Proximity labeling by DXO1 versus a YFP control in Arabidopsis thaliana seedlings

DXO1 is an RNA 5′-end processing enzyme that removes non-canonical NAD caps from RNA. Here it was fused to the biotin ligase TurboID and expressed in a dxo1-2 mutant, where it rescues the mutant phenotype. Biotin-treated seedlings were used for streptavidin pull-downs and compared with seedlings expressing TurboID-YFP from the ACINUS promoter.

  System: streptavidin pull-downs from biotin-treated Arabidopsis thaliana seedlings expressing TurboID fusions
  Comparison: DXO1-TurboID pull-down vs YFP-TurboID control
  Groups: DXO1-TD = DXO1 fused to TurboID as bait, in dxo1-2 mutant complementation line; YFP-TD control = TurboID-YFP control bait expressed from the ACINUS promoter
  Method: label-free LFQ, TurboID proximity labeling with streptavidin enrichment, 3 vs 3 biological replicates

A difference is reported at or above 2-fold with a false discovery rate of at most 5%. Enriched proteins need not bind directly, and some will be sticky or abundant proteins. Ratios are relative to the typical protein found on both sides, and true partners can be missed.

Of 2168 proteins tested, 2 were enriched.

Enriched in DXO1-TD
  DXO1 – NAD-capped RNA hydrolase DXO1 | 3400-fold, 3/3 agree
  At3g20650 – mRNA cap guanine-N(7) methyltransferase 1 | 410-fold, 3/3 agree

Two proteins stand out: DXO1 itself, reflecting self-labeling by the bait, and the mRNA cap guanine-N7 methyltransferase. That pairing fits a reported functional link between DXO1 and mRNA cap methylation in Arabidopsis.